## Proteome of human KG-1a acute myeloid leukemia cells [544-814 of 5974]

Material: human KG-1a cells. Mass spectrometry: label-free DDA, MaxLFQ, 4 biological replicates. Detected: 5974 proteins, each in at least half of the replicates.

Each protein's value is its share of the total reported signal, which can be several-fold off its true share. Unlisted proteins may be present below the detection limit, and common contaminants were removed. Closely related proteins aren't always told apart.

Poly(U)-binding-splicing factor PUF60 (PUF60): 380 ppm; Thioredoxin-related transmembrane protein 1 (TMX1): 380 ppm; Calcyclin-binding protein (CACYBP): 380 ppm; Transcription elongation factor A protein 1 (TCEA1): 380 ppm; Serine hydroxymethyltransferase, mitochondrial (SHMT2): 380 ppm; Pinin (PNN): 380 ppm; Atlastin-3 (ATL3): 380 ppm; Heat shock protein 75 kDa, mitochondrial (TRAP1): 380 ppm; 3-hydroxyacyl-CoA dehydrogenase type-2 (HSD17B10): 380 ppm; Leucine-rich repeat-containing protein 59 (LRRC59): 380 ppm; Mitochondrial proton/calcium exchanger protein (LETM1): 380 ppm; Large ribosomal subunit protein eL30 (RPL30): 380 ppm; Protein PRRC2C (PRRC2C): 380 ppm; Metastasis-associated protein MTA2 (MTA2): 380 ppm; C-terminal-binding protein 1 (CTBP1): 370 ppm; Adenosine 5'-monophosphoramidase HINT1 (HINT1): 370 ppm; Large ribosomal subunit protein eL32 (RPL32): 370 ppm; 2,4-dienoyl-CoA reductase [(3E)-enoyl-CoA-producing], mitochondrial (DECR1): 370 ppm; Eukaryotic translation initiation factor 3 subunit J (EIF3J): 370 ppm; Apoptotic chromatin condensation inducer 1 (ACIN1): 370 ppm; Trifunctional enzyme subunit beta, mitochondrial (HADHB): 370 ppm; Sideroflexin-1 (SFXN1): 370 ppm; Complement component 1 Q subcomponent-binding protein, mitochondrial (C1QBP): 370 ppm; Phenylalanine--tRNA ligase alpha subunit (FARSA): 370 ppm; Structural maintenance of chromosomes protein 1A (SMC1A): 370 ppm; Guanine nucleotide-binding protein G(i) subunit alpha-2 (GNAI2): 370 ppm; Structural maintenance of chromosomes protein 3 (SMC3): 370 ppm; Leucine-rich repeat flightless-interacting protein 1 (LRRFIP1): 370 ppm; Macrophage-capping protein (CAPG): 370 ppm; Lon protease homolog, mitochondrial (LONP1): 370 ppm.
Sarcoplasmic/endoplasmic reticulum calcium ATPase 2 (ATP2A2): 370 ppm; SWI/SNF complex subunit SMARCC1 (SMARCC1): 370 ppm; Bcl-2-associated transcription factor 1 (BCLAF1): 370 ppm; Double-stranded RNA-specific adenosine deaminase (ADAR): 360 ppm; Ran GTPase-activating protein 1 (RANGAP1): 360 ppm; Dihydrolipoyllysine-residue acetyltransferase component of pyruvate dehydrogenase complex, mitochondrial (DLAT): 360 ppm; Plectin (PLEC): 360 ppm; Dihydropyrimidinase-related protein 2 (DPYSL2): 360 ppm; Vacuolar protein sorting-associated protein 35 (VPS35): 360 ppm; Protein arginine N-methyltransferase 1 (PRMT1): 360 ppm; ATP-binding cassette sub-family F member 1 (ABCF1): 360 ppm; Thymidylate synthase (TYMS): 360 ppm; 26S proteasome non-ATPase regulatory subunit 13 (PSMD13): 360 ppm; SWI/SNF-related matrix-associated actin-dependent regulator of chromatin subfamily A member 5 (SMARCA5): 360 ppm; Ras-related protein Rab-7a (RAB7A): 360 ppm; Cold shock domain-containing protein E1 (CSDE1): 360 ppm; Splicing factor 3A subunit 3 (SF3A3): 360 ppm; Mitotic checkpoint protein BUB3 (BUB3): 350 ppm; S-phase kinase-associated protein 1 (SKP1): 350 ppm; E3 ubiquitin-protein ligase UBR4 (UBR4): 350 ppm; Coronin-7 (CORO7): 350 ppm; Actin-related protein 2 (ACTR2): 350 ppm; Large ribosomal subunit protein eL22 (RPL22): 350 ppm; Histone H2AX (H2AX): 350 ppm; Large ribosomal subunit protein eL29 (RPL29): 350 ppm; NHP2-like protein 1 (SNU13): 350 ppm; Ubiquitin thioesterase OTUB1 (OTUB1): 350 ppm; Small ribosomal subunit protein eS27 (RPS27): 350 ppm; CTP synthase 1 (CTPS1): 350 ppm; Proteasome subunit beta type-1 (PSMB1): 350 ppm.
Eukaryotic translation initiation factor 3 subunit F (EIF3F): 350 ppm; Nuclear pore complex protein Nup93 (NUP93): 350 ppm; Eukaryotic translation initiation factor 3 subunit E (EIF3E): 350 ppm; Transcription factor BTF3 (BTF3): 350 ppm; Large ribosomal subunit protein eL31 (RPL31): 350 ppm; Scaffold attachment factor B2 (SAFB2): 340 ppm; Extended synaptotagmin-1 (ESYT1): 340 ppm; Cysteine and histidine-rich domain-containing protein 1 (CHORDC1): 340 ppm; Pyridoxal phosphate homeostasis protein (PLPBP): 340 ppm; Myosin regulatory light chain 12A (MYL12A): 340 ppm; Kinesin-1 heavy chain (KIF5B): 340 ppm; Protein phosphatase 1G (PPM1G): 340 ppm; Isocitrate dehydrogenase [NADP] cytoplasmic (IDH1): 340 ppm; Paraspeckle component 1 (PSPC1): 340 ppm; Peptidyl-prolyl cis-trans isomerase FKBP1A (FKBP1A): 340 ppm; Ubiquitin-like FUBI-ribosomal protein eS30 fusion protein (FAU): 340 ppm; Peroxiredoxin-5, mitochondrial (PRDX5): 330 ppm; Apoptosis-inducing factor 1, mitochondrial (AIFM1): 330 ppm; Nucleolar and coiled-body phosphoprotein 1 (NOLC1): 330 ppm; Condensin complex subunit 1 (NCAPD2): 330 ppm; Long-chain fatty acid transport protein 2 (SLC27A2): 330 ppm; Phosphopentomutase (PGM2): 330 ppm; Beta-adrenergic receptor kinase 1 (GRK2): 330 ppm; Inositol 1,4,5-trisphosphate-gated calcium channel ITPR2 (ITPR2): 330 ppm; Ezrin (EZR): 330 ppm; Ubiquitin carboxyl-terminal hydrolase 7 (USP7): 330 ppm; Protein FMC1 homolog (FMC1/LUC7L2): 330 ppm; E3 ubiquitin/ISG15 ligase TRIM25 (TRIM25): 330 ppm; Ubiquitin-conjugating enzyme E2 variant 1 (UBE2V1): 330 ppm; 26S proteasome non-ATPase regulatory subunit 3 (PSMD3): 330 ppm.
ATP-binding cassette sub-family E member 1 (ABCE1): 330 ppm; Protein RRP5 homolog (PDCD11): 330 ppm; ADP-sugar pyrophosphatase (NUDT5): 320 ppm; Platelet-activating factor acetylhydrolase IB subunit alpha1 (PAFAH1B3): 320 ppm; Regulator of chromosome condensation (RCC1): 320 ppm; Hematopoietic lineage cell-specific protein (HCLS1): 320 ppm; 26S proteasome regulatory subunit 8 (PSMC5): 320 ppm; Signal transducer and activator of transcription 3 (STAT3): 320 ppm; Ubiquitin-like modifier-activating enzyme 6 (UBA6): 320 ppm; Methionine--tRNA ligase, cytoplasmic (MARS1): 320 ppm; NADH-cytochrome b5 reductase 3 (CYB5R3): 320 ppm; V-type proton ATPase catalytic subunit A (ATP6V1A): 320 ppm; Leukotriene A-4 hydrolase (LTA4H): 320 ppm; Alpha-soluble NSF attachment protein (NAPA): 320 ppm; Dolichyl-diphosphooligosaccharide--protein glycosyltransferase subunit STT3A (STT3A): 310 ppm; Splicing factor U2AF 35 kDa subunit (U2AF1): 310 ppm; Eukaryotic translation initiation factor 4B (EIF4B): 310 ppm; UTP--glucose-1-phosphate uridylyltransferase (UGP2): 310 ppm; Importin-4 (IPO4): 310 ppm; Tubulin beta-8 chain (TUBB8/TUBB8B): 310 ppm; Persulfide dioxygenase ETHE1, mitochondrial (ETHE1): 310 ppm; eIF5-mimic protein 2 (BZW1): 310 ppm; Coronin-1C (CORO1C): 310 ppm; Transportin-1 (TNPO1): 310 ppm; Nuclear transport factor 2 (NUTF2): 310 ppm; Rho GTPase-activating protein 25 (ARHGAP25): 310 ppm; TATA-binding protein-associated factor 2N (TAF15): 310 ppm; Small ribosomal subunit protein eS28 (RPS28): 300 ppm; Ras-related protein Rab-14 (RAB14): 300 ppm; Clathrin light chain A (CLTA): 300 ppm.
Cytochrome c oxidase subunit 2 (MT-CO2): 300 ppm; Actin-related protein 2/3 complex subunit 4 (ARPC4): 300 ppm; Coatomer subunit delta (ARCN1): 300 ppm; EH domain-containing protein 1 (EHD1): 300 ppm; Cleavage and polyadenylation specificity factor subunit 7 (CPSF7): 300 ppm; Serine/threonine-protein phosphatase 6 regulatory subunit 3 (PPP6R3): 300 ppm; Protein-L-isoaspartate(D-aspartate) O-methyltransferase (PCMT1): 300 ppm; Phosphatidylinositol 3,4,5-trisphosphate 5-phosphatase 1 (INPP5D): 300 ppm; Alcohol dehydrogenase class-3 (ADH5): 300 ppm; DNA mismatch repair protein Msh6 (MSH6): 300 ppm; Myb-binding protein 1A (MYBBP1A): 300 ppm; Leucine--tRNA ligase, cytoplasmic (LARS1): 300 ppm; CYFIP-related Rac1 interactor B (CYRIB): 300 ppm; Sister chromatid cohesion protein PDS5 homolog B (PDS5B): 300 ppm; Eukaryotic translation initiation factor 4 gamma 2 (EIF4G2): 290 ppm; AH receptor-interacting protein (AIP): 290 ppm; NSFL1 cofactor p47 (NSFL1C): 290 ppm; Apoptosis inhibitor 5 (API5): 290 ppm; 26S proteasome regulatory subunit 7 (PSMC2): 290 ppm; Activated RNA polymerase II transcriptional coactivator p15 (SUB1): 290 ppm; 26S proteasome non-ATPase regulatory subunit 7 (PSMD7): 290 ppm; SAM domain-containing protein SAMSN-1 (SAMSN1): 290 ppm; Carnitine O-palmitoyltransferase 1, liver isoform (CPT1A): 290 ppm; Programmed cell death protein 4 (PDCD4): 290 ppm; Nucleosome assembly protein 1-like 4 (NAP1L4): 290 ppm; U1 small nuclear ribonucleoprotein A (SNRPA): 290 ppm; Nascent polypeptide-associated complex subunit alpha, muscle-specific form (NACA): 290 ppm; Serine/threonine-protein kinase 10 (STK10): 290 ppm; Cell division cycle 5-like protein (CDC5L): 290 ppm; U4/U6.U5 tri-snRNP-associated protein 1 (SART1): 290 ppm.
D-dopachrome decarboxylase (DDT/DDTL): 290 ppm; Engulfment and cell motility protein 1 (ELMO1): 290 ppm; Acylamino-acid-releasing enzyme (APEH): 290 ppm; Peptidyl-prolyl cis-trans isomerase FKBP5 (FKBP5): 290 ppm; U2 snRNP-associated SURP motif-containing protein (U2SURP): 290 ppm; Sister chromatid cohesion protein PDS5 homolog A (PDS5A): 290 ppm; Spermidine synthase (SRM): 290 ppm; Cold-inducible RNA-binding protein (CIRBP): 290 ppm; Nucleolar transcription factor 1 (UBTF): 290 ppm; Drebrin-like protein (DBNL): 290 ppm; DnaJ homolog subfamily C member 8 (DNAJC8): 290 ppm; H/ACA ribonucleoprotein complex subunit DKC1 (DKC1): 290 ppm; Ribonucleoprotein PTB-binding 1 (RAVER1): 290 ppm; RNA-binding protein 39 (RBM39): 290 ppm; Proteasome subunit alpha type-2 (PSMA2): 290 ppm; Adenylosuccinate lyase (ADSL): 280 ppm; 26S proteasome non-ATPase regulatory subunit 6 (PSMD6): 280 ppm; Hydroxymethylglutaryl-CoA synthase, cytoplasmic (HMGCS1): 280 ppm; HEAT repeat-containing protein 1 (HEATR1): 280 ppm; DNA topoisomerase 2-alpha (TOP2A): 280 ppm; Tyrosine-protein kinase CSK (CSK): 280 ppm; Serine/threonine-protein phosphatase 5 (PPP5C): 280 ppm; Eukaryotic translation initiation factor 3 subunit D (EIF3D): 280 ppm; Vesicle-fusing ATPase (NSF): 280 ppm; Annexin A11 (ANXA11): 280 ppm; Adenylosuccinate synthetase isozyme 2 (ADSS2): 280 ppm; Signal recognition particle subunit SRP68 (SRP68): 280 ppm; Ubiquitin carboxyl-terminal hydrolase 5 (USP5): 280 ppm; Protein DEK (DEK): 280 ppm; Microtubule-associated protein RP/EB family member 1 (MAPRE1): 280 ppm.
Vasodilator-stimulated phosphoprotein (VASP): 280 ppm; RNA-binding protein 25 (RBM25): 280 ppm; Splicing factor 1 (SF1): 280 ppm; Phosphoribosylformylglycinamidine synthase (PFAS): 280 ppm; Serine-threonine kinase receptor-associated protein (STRAP): 280 ppm; Bleomycin hydrolase (BLMH): 280 ppm; Structural maintenance of chromosomes flexible hinge domain-containing protein 1 (SMCHD1): 280 ppm; Dynamin-1-like protein (DNM1L): 280 ppm; RAS guanyl-releasing protein 2 (RASGRP2): 270 ppm; Double-strand break repair protein MRE11 (MRE11): 270 ppm; UDP-glucose:glycoprotein glucosyltransferase 1 (UGGT1): 270 ppm; ATP-dependent RNA helicase DDX24 (DDX24): 270 ppm; DnaJ homolog subfamily A member 2 (DNAJA2): 270 ppm; Protein unc-13 homolog D (UNC13D): 270 ppm; ADP/ATP translocase 2 (SLC25A5): 270 ppm; RNA-binding protein 3 (RBM3): 270 ppm; Sterol carrier protein 2 (SCP2): 270 ppm; 28S rRNA (cytosine(4447)-C(5))-methyltransferase (NOP2): 270 ppm; Transformer-2 protein homolog beta (TRA2B): 270 ppm; BOS complex subunit NOMO2 (NOMO2/NOMO3): 270 ppm; Protein transport protein Sec31A (SEC31A): 270 ppm; Host cell factor 1 (HCFC1): 270 ppm; Acetyl-CoA acetyltransferase, cytosolic (ACAT2): 270 ppm; m7GpppX diphosphatase (DCPS): 270 ppm; SRA stem-loop-interacting RNA-binding protein, mitochondrial (SLIRP): 270 ppm; Actin-related protein 2/3 complex subunit 1B (ARPC1B): 270 ppm; Isocitrate dehydrogenase [NAD] subunit alpha, mitochondrial (IDH3A): 270 ppm; Dolichyl-diphosphooligosaccharide--protein glycosyltransferase subunit STT3B (STT3B): 270 ppm; Eukaryotic translation initiation factor 1 (EIF1): 270 ppm; Unconventional myosin-XVIIIa (MYO18A): 270 ppm.
Mitochondrial import inner membrane translocase subunit TIM44 (TIMM44): 270 ppm; Catechol O-methyltransferase (COMT): 270 ppm; Mitochondrial import receptor subunit TOM70 (TOMM70): 270 ppm; DnaJ homolog subfamily C member 9 (DNAJC9): 270 ppm; Programmed cell death protein 5 (PDCD5): 270 ppm; Costars family protein ABRACL (ABRACL): 270 ppm; Prolyl endopeptidase (PREP): 260 ppm; Nucleobindin-2 (NUCB2): 260 ppm; Histone H2B type 2-E (H2BC21/H2BC11/H2BC3/…): 260 ppm; Eukaryotic translation initiation factor 3 subunit M (EIF3M): 260 ppm; Cyclin-dependent kinase 1 (CDK1): 260 ppm; RNA-binding protein EWS (EWSR1): 260 ppm; Histone H3.3 (H3-3A): 260 ppm; Methionine aminopeptidase 1 (METAP1): 260 ppm; RAS protein activator like-3 (RASAL3): 260 ppm; Eukaryotic translation initiation factor 4E (EIF4E): 260 ppm; Glutamine amidotransferase-like class 1 domain-containing protein 3, mitochondrial (GATD3): 260 ppm; Small ribosomal subunit protein eS24 (RPS24): 260 ppm; Proteasome subunit alpha type-4 (PSMA4): 260 ppm; Proteasome adapter and scaffold protein ECM29 (ECPAS): 260 ppm; Mitochondrial import receptor subunit TOM40 homolog (TOMM40): 260 ppm; RNA-binding protein 8A (RBM8A): 260 ppm; Cytochrome c oxidase subunit 5B, mitochondrial (COX5B): 260 ppm; Delta(3,5)-Delta(2,4)-dienoyl-CoA isomerase, mitochondrial (ECH1): 260 ppm; 6-phosphogluconolactonase (PGLS): 260 ppm; Catenin delta-1 (CTNND1): 260 ppm; Cystatin-B (CSTB): 250 ppm; Adapter SH3BGRL (SH3BGRL): 250 ppm; Large ribosomal subunit protein eL36 (RPL36): 250 ppm; CCR4-NOT transcription complex subunit 1 (CNOT1): 250 ppm.
Delta(14)-sterol reductase LBR (LBR): 250 ppm; Eukaryotic translation initiation factor 3 subunit K (EIF3K): 250 ppm; SUMO-conjugating enzyme UBC9 (UBE2I): 250 ppm; Uroporphyrinogen decarboxylase (UROD): 250 ppm; Citrate synthase, mitochondrial (CS): 250 ppm; Copine-1 (CPNE1): 250 ppm; Aminoacyl tRNA synthase complex-interacting multifunctional protein 1 (AIMP1): 250 ppm; Pyruvate dehydrogenase E1 component subunit alpha, somatic form, mitochondrial (PDHA1): 250 ppm; RNA-splicing ligase RtcB homolog (RTCB): 250 ppm; WD repeat-containing protein 11 (WDR11): 250 ppm; Serine--tRNA ligase, mitochondrial (SARS2): 250 ppm; RNA-binding protein 4 (RBM4): 250 ppm; Tryptophan--tRNA ligase, cytoplasmic (WARS1): 250 ppm; Ataxin-2-like protein (ATXN2L): 250 ppm; ATP-dependent RNA helicase DDX18 (DDX18): 250 ppm; Jupiter microtubule associated homolog 1 (JPT1): 250 ppm; Dihydrolipoyllysine-residue succinyltransferase component of 2-oxoglutarate dehydrogenase complex, mitochondrial (DLST): 250 ppm; Hematopoietic progenitor cell antigen CD34 (CD34): 250 ppm; Tyrosine-protein kinase SYK (SYK): 250 ppm; Myotrophin (MTPN): 250 ppm; Proteasome subunit beta type-7 (PSMB7): 250 ppm; Non-histone chromosomal protein HMG-14 (HMGN1): 250 ppm; Acyl-protein thioesterase 1 (LYPLA1): 250 ppm; Scaffold attachment factor B1 (SAFB): 240 ppm; 55 kDa erythrocyte membrane protein (MPP1): 240 ppm; Histone deacetylase 1 (HDAC1): 240 ppm; RNA cytosine C(5)-methyltransferase NSUN2 (NSUN2): 240 ppm; Proteasome subunit beta type-8 (PSMB8): 240 ppm; Sorcin (SRI): 240 ppm; ATPase family AAA domain-containing protein 3A (ATAD3A): 240 ppm.
DNA ligase 1 (LIG1): 240 ppm.